== valine--tRNA ligase (NP_001182307.1), Sus scrofa ==

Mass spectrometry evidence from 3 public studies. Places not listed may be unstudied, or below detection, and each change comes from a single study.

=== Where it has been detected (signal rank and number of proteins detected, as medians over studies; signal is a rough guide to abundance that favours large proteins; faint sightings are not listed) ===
muscle satellite cells — #670 of 2700 (1 study)
skeletal muscle (thigh) — #800 of 1700 (1 study)
skeletal muscle (upper arm) — #780 of 1600 (1 study)
skeletal muscle — #850 of 1800 (2 studies, 820 to 880)